## Protein content of human nasal mucosa from healthy turbinate and nasal polyp tissue (rows 1–198 of 3975)

Surgical tissue from the human nose was profiled: middle turbinate mucosa from people having septoplasty for anatomical reasons, and nasal polyps from patients with chronic rhinosinusitis with nasal polyps. Nasal mucosa is a ciliated respiratory epithelium over a vascular connective-tissue layer that holds glands and immune cells. Polyp tissue is often swollen and inflamed, and the study examined whether its epithelium undergoes epithelial-mesenchymal transition.

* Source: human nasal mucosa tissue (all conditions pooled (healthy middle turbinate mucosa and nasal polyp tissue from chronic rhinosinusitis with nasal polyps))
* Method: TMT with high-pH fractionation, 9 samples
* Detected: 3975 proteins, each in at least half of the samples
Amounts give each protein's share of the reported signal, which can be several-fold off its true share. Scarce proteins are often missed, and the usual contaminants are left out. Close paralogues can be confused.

| rank | gene | protein name | amount (ppm) |
| --- | --- | --- | --- |
| 1 | ALB | Albumin | 29000 |
| 2 | AHNAK | Neuroblast differentiation-associated protein AHNAK | 10000 |
| 3 | VIM | Vimentin | 7900 |
| 4 | PLEC | Plectin | 7500 |
| 5 | COL6A3 | Collagen alpha-3(VI) chain | 6000 |
| 6 | MYH11 | Myosin-11 | 5900 |
| 7 | MYH9 | Myosin-9 | 5700 |
| 8 | FLNA | Filamin-A | 5700 |
| 9 | HBB | Hemoglobin subunit beta | 5400 |
| 10 | ACTA2 | Actin, aortic smooth muscle | 5300 |
| 11 | HBA1 | Hemoglobin subunit alpha | 4400 |
| 12 | H2BC21 | Histone H2B type 2-E | 3700 |
| 13 | COL1A1 | Collagen alpha-1(I) chain | 3500 |
| 14 | VCL | Vinculin | 3400 |
| 15 | ANXA2 | Annexin A2 | 3400 |
| 16 | C3 | Complement C3 | 3200 |
| 17 | KRT8 | Keratin, type II cytoskeletal 8 | 3200 |
| 18 | HSPG2 | Basement membrane-specific heparan sulfate proteoglycan core protein | 3200 |
| 19 | KRT19 | Keratin, type I cytoskeletal 19 | 3100 |
| 20 | LMNA | Prelamin-A/C | 3100 |
| 21 | TLN1 | Talin-1 | 3100 |
| 22 | SPTAN1 | Spectrin alpha chain, non-erythrocytic 1 | 3000 |
| 23 | COL1A2 | Collagen alpha-2(I) chain | 3000 |
| 24 | TF | Serotransferrin | 2900 |
| 25 | HSP90B1 | Endoplasmin | 2900 |
| 26 | SPTBN1 | Spectrin beta chain, non-erythrocytic 1 | 2900 |
| 27 | H4C1 | Histone H4 | 2800 |
| 28 | FLNB | Filamin-B | 2800 |
| 29 | PRKDC | DNA-dependent protein kinase catalytic subunit | 2700 |
| 30 | P0DOX5 | Immunoglobulin gamma-1 heavy chain | 2600 |
| 31 | DYNC1H1 | Cytoplasmic dynein 1 heavy chain 1 | 2600 |
| 32 | TPM1 | Tropomyosin alpha-1 chain | 2300 |
| 33 | KRT7 | Keratin, type II cytoskeletal 7 | 2300 |
| 34 | KRT18 | Keratin, type I cytoskeletal 18 | 2300 |
| 35 | SERPINA1 | Alpha-1-antitrypsin | 2200 |
| 36 | LTF | Lactotransferrin | 2100 |
| 37 | IQGAP1 | Ras GTPase-activating-like protein IQGAP1 | 2100 |
| 38 | HSPA5 | Endoplasmic reticulum chaperone BiP | 2100 |
| 39 | APOB | Apolipoprotein B-100 | 2100 |
| 40 | PGK1 | Phosphoglycerate kinase 1 | 2000 |
| 41 | ACTN4 | Alpha-actinin-4 | 2000 |
| 42 | ANXA6 | Annexin A6 | 1900 |
| 43 | DSP | Desmoplakin | 1900 |
| 44 | P4HB | Protein disulfide-isomerase | 1900 |
| 45 | RRBP1 | Ribosome-binding protein 1 | 1900 |
| 46 | IGHA1 | Immunoglobulin heavy constant alpha 1 | 1900 |
| 47 | MYOF | Myoferlin | 1800 |
| 48 | COL6A1 | Collagen alpha-1(VI) chain | 1800 |
| 49 | GAPDH | Glyceraldehyde-3-phosphate dehydrogenase | 1800 |
| 50 | C4B | Complement C4-B | 1800 |
| 51 | TNC | Tenascin | 1800 |
| 52 | LUM | Lumican | 1800 |
| 53 | COL14A1 | Collagen alpha-1(XIV) chain | 1800 |
| 54 | COL12A1 | Collagen alpha-1(XII) chain | 1700 |
| 55 | ANXA1 | Annexin A1 | 1700 |
| 56 | LRP1 | Prolow-density lipoprotein receptor-related protein 1 | 1700 |
| 57 | MSN | Moesin | 1700 |
| 58 | PDIA4 | Protein disulfide-isomerase A4 | 1700 |
| 59 | TGM2 | Protein-glutamine gamma-glutamyltransferase 2 | 1700 |
| 60 | SYNE2 | Nesprin-2 | 1600 |
| 61 | POSTN | Periostin | 1600 |
| 62 | HP | Haptoglobin | 1600 |
| 63 | ATP5F1A | ATP synthase F(1) complex subunit alpha, mitochondrial | 1600 |
| 64 | EEF2 | Elongation factor 2 | 1600 |
| 65 | HSPA8 | Heat shock cognate 71 kDa protein | 1600 |
| 66 | DCN | Decorin | 1600 |
| 67 | A2M | Alpha-2-macroglobulin | 1500 |
| 68 | H1-4 | Histone H1.4 | 1500 |
| 69 | VWF | von Willebrand factor | 1500 |
| 70 | APOA1 | Apolipoprotein A-I | 1500 |
| 71 | ATP1A1 | Sodium/potassium-transporting ATPase subunit alpha-1 | 1500 |
| 72 | FN1 | Fibronectin | 1500 |
| 73 | PKM | Pyruvate kinase PKM | 1500 |
| 74 | PYGB | Glycogen phosphorylase, brain form | 1500 |
| 75 | LMNB1 | Lamin-B1 | 1400 |
| 76 | TUBB | Tubulin beta chain | 1400 |
| 77 | PDIA3 | Protein disulfide-isomerase A3 | 1400 |
| 78 | LMNB2 | Lamin-B2 | 1400 |
| 79 | LAMC1 | Laminin subunit gamma-1 | 1400 |
| 80 | MYH10 | Myosin-10 | 1400 |
| 81 | H2AX | Histone H2AX | 1400 |
| 82 | NCL | Nucleolin | 1400 |
| 83 | COL6A2 | Collagen alpha-2(VI) chain | 1400 |
| 84 | HSP90AA1 | Heat shock protein HSP 90-alpha | 1400 |
| 85 | LCP1 | Plastin-2 | 1300 |
| 86 | LAMA5 | Laminin subunit alpha-5 | 1300 |
| 87 | H3-3A | Histone H3.3 | 1300 |
| 88 | FBN1 | Fibrillin-1 | 1300 |
| 89 | NUMA1 | Nuclear mitotic apparatus protein 1 | 1300 |
| 90 | LAMA4 | Laminin subunit alpha-4 | 1300 |
| 91 | HNRNPM | Heterogeneous nuclear ribonucleoprotein M | 1300 |
| 92 | MUC5B | Mucin-5B | 1300 |
| 93 | ATP2A2 | Sarcoplasmic/endoplasmic reticulum calcium ATPase 2 | 1300 |
| 94 | SFPQ | Splicing factor, proline- and glutamine-rich | 1200 |
| 95 | FLNC | Filamin-C | 1200 |
| 96 | CLTC | Clathrin heavy chain 1 | 1200 |
| 97 | GSN | Gelsolin | 1200 |
| 98 | TMSB4X | Thymosin beta-4 | 1200 |
| 99 | TUBA1A | Tubulin alpha-1A chain | 1200 |
| 100 | UTRN | Utrophin | 1200 |
| 101 | TAGLN | Transgelin | 1200 |
| 102 | EEF1A1 | Elongation factor 1-alpha 1 | 1200 |
| 103 | HSPA1A | Heat shock 70 kDa protein 1A | 1200 |
| 104 | VCP | Transitional endoplasmic reticulum ATPase | 1200 |
| 105 | LRPPRC | Leucine-rich PPR motif-containing protein, mitochondrial | 1200 |
| 106 | FGA | Fibrinogen alpha chain | 1200 |
| 107 | COPA | Coatomer subunit alpha | 1200 |
| 108 | HNRNPU | Heterogeneous nuclear ribonucleoprotein U | 1200 |
| 109 | YWHAE | 14-3-3 protein epsilon | 1200 |
| 110 | GLG1 | Golgi apparatus protein 1 | 1100 |
| 111 | HDLBP | Vigilin | 1100 |
| 112 | DES | Desmin | 1100 |
| 113 | HK1 | Hexokinase-1 | 1100 |
| 114 | BPIFB1 | BPI fold-containing family B member 1 | 1100 |
| 115 | PPIA | Peptidyl-prolyl cis-trans isomerase A | 1100 |
| 116 | ANXA4 | Annexin A4 | 1100 |
| 117 | STIP1 | Stress-induced-phosphoprotein 1 | 1100 |
| 118 | CKAP4 | Cytoskeleton-associated protein 4 | 1100 |
| 119 | RPN1 | Dolichyl-diphosphooligosaccharide--protein glycosyltransferase subunit 1 | 1100 |
| 120 | SND1 | Staphylococcal nuclease domain-containing protein 1 | 1100 |
| 121 | NID1 | Nidogen-1 | 1100 |
| 122 | HADHA | Trifunctional enzyme subunit alpha, mitochondrial | 1000 |
| 123 | LAMB2 | Laminin subunit beta-2 | 1000 |
| 124 | CALD1 | Caldesmon | 1000 |
| 125 | S100A6 | Protein S100-A6 | 1000 |
| 126 | GCN1 | Stalled ribosome sensor GCN1 | 1000 |
| 127 | ANXA5 | Annexin A5 | 1000 |
| 128 | CAND1 | Cullin-associated NEDD8-dissociated protein 1 | 1000 |
| 129 | LAMB1 | Laminin subunit beta-1 | 1000 |
| 130 | CCT5 | T-complex protein 1 subunit epsilon | 1000 |
| 131 | ALDH1A1 | Aldehyde dehydrogenase 1A1 | 1000 |
| 132 | GDI2 | Rab GDP dissociation inhibitor beta | 1000 |
| 133 | ENO1 | Alpha-enolase | 1000 |
| 134 | FGG | Fibrinogen gamma chain | 1000 |
| 135 | CANX | Calnexin | 1000 |
| 136 | PPL | Periplakin | 1000 |
| 137 | TXNDC5 | Thioredoxin domain-containing protein 5 | 1000 |
| 138 | PDCD6IP | Programmed cell death 6-interacting protein | 990 |
| 139 | PRDX1 | Peroxiredoxin-1 | 990 |
| 140 | PPIB | Peptidyl-prolyl cis-trans isomerase B | 990 |
| 141 | EPRS1 | Bifunctional glutamate/proline--tRNA ligase | 980 |
| 142 | CFB | Complement factor B | 980 |
| 143 | ACTB | Actin, cytoplasmic 1 | 980 |
| 144 | UBA1 | Ubiquitin-like modifier-activating enzyme 1 | 980 |
| 145 | EIF3A | Eukaryotic translation initiation factor 3 subunit A | 970 |
| 146 | CALR | Calreticulin | 970 |
| 147 | CALM1 | Calmodulin-1 | 960 |
| 148 | HNRNPA2B1 | Heterogeneous nuclear ribonucleoproteins A2/B1 | 960 |
| 149 | LAP3 | Cytosol aminopeptidase | 960 |
| 150 | LYZ | Lysozyme C | 960 |
| 151 | XRCC6 | X-ray repair cross-complementing protein 6 | 960 |
| 152 | IMMT | MICOS complex subunit MIC60 | 950 |
| 153 | PARP1 | Poly [ADP-ribose] polymerase 1 | 940 |
| 154 | TPI1 | Triosephosphate isomerase | 940 |
| 155 | FGB | Fibrinogen beta chain | 940 |
| 156 | ITGA6 | Integrin alpha-6 | 940 |
| 157 | MDH2 | Malate dehydrogenase, mitochondrial | 930 |
| 158 | RANBP2 | E3 SUMO-protein ligase RanBP2 | 930 |
| 159 | EZR | Ezrin | 930 |
| 160 | HNRNPUL2 | Heterogeneous nuclear ribonucleoprotein U-like protein 2 | 920 |
| 161 | NID2 | Nidogen-2 | 920 |
| 162 | ITGB1 | Integrin beta-1 | 910 |
| 163 | GC | Vitamin D-binding protein | 900 |
| 164 | IQGAP2 | Ras GTPase-activating-like protein IQGAP2 | 900 |
| 165 | HSPD1 | 60 kDa heat shock protein, mitochondrial | 900 |
| 166 | ALDOA | Fructose-bisphosphate aldolase A | 890 |
| 167 | NNT | NAD(P) transhydrogenase, mitochondrial | 890 |
| 168 | ALDH1L2 | Mitochondrial 10-formyltetrahydrofolate dehydrogenase | 890 |
| 169 | KTN1 | Kinectin | 890 |
| 170 | TALDO1 | Transaldolase | 890 |
| 171 | HSPA9 | Stress-70 protein, mitochondrial | 890 |
| 172 | ITGA1 | Integrin alpha-1 | 890 |
| 173 | LDHA | L-lactate dehydrogenase A chain | 880 |
| 174 | PRKCSH | Glucosidase 2 subunit beta | 880 |
| 175 | UBA52 | Ubiquitin-ribosomal protein eL40 fusion protein | 870 |
| 176 | CFH | Complement factor H | 870 |
| 177 | MAP4 | Microtubule-associated protein 4 | 870 |
| 178 | ACTN1 | Alpha-actinin-1 | 870 |
| 179 | MYO1C | Unconventional myosin-Ic | 860 |
| 180 | UGP2 | UTP--glucose-1-phosphate uridylyltransferase | 860 |
| 181 | SPTA1 | Spectrin alpha chain, erythrocytic 1 | 860 |
| 182 | PGM1 | Phosphoglucomutase-1 | 850 |
| 183 | LGALS1 | Galectin-1 | 850 |
| 184 | VCAN | Versican core protein | 840 |
| 185 | SERPINC1 | Antithrombin-III | 840 |
| 186 | XRCC5 | X-ray repair cross-complementing protein 5 | 840 |
| 187 | SMC1A | Structural maintenance of chromosomes protein 1A | 840 |
| 188 | TRIM28 | Transcription intermediary factor 1-beta | 830 |
| 189 | IDH1 | Isocitrate dehydrogenase [NADP] cytoplasmic | 830 |
| 190 | MYL12B | Myosin regulatory light chain 12B | 820 |
| 191 | DDX1 | ATP-dependent RNA helicase DDX1 | 820 |
| 192 | ACAT1 | Acetyl-CoA acetyltransferase, mitochondrial | 820 |
| 193 | VARS1 | Valine--tRNA ligase | 820 |
| 194 | RPS3A | Small ribosomal subunit protein eS1 | 820 |
| 195 | CFL1 | Cofilin-1 | 820 |
| 196 | CTNNA1 | Catenin alpha-1 | 810 |
| 197 | NSF | Vesicle-fusing ATPase | 800 |
| 198 | DMBT1 | Scavenger receptor cysteine-rich domain-containing protein DMBT1 | 790 |

Plasma and blood proteins are prominent near the top, including albumin, hemoglobin, complement C3 and transferrin, so the tissue carries blood and interstitial fluid. Smooth muscle myosin-11 and smooth muscle actin, probably from vessel walls, rank alongside collagens VI and I from the stroma and the simple-epithelium keratins 8, 18, 19 and 7. Lactotransferrin and immunoglobulin A point to glandular secretions and mucosal immunity.